== Homo sapiens A0A384N6C7 (Epididymis secretory sperm binding protein) ==

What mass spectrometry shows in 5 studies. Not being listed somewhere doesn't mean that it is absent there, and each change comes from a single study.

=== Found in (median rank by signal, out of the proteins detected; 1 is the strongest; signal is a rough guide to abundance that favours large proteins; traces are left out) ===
LM2 cells — rank 140 of 7400 (1 study)
gingival fibroblasts (Homo sapiens with Human alphaherpesvirus 1) — rank 480 of 5200 (1 study)
T24 cells — rank 1900 of 5700 (1 study)
neutrophils — rank 1600 of 2500 (1 study)

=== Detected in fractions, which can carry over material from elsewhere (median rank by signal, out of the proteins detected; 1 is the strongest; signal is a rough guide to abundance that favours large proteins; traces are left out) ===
RPE-1 cells, cell-derived extracellular matrix — rank 300 of 1200 (1 study)